Plasmodium falciparum PF3D7_1369400 – Uncharacterized protein [C0H5L6]

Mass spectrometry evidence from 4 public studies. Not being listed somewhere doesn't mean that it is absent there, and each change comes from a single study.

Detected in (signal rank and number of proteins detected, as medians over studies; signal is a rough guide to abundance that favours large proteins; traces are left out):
- stage V gametocytes; #1400 of 2300 (1 study)
- gametocytes; #2100 of 4300 (1 study)
- cultured cells; #2000 of 3800 (2 studies, 2000 to 2100)
- asexual blood stage (Plasmodium falciparum with Homo sapiens); #2700 of 5900 (1 study)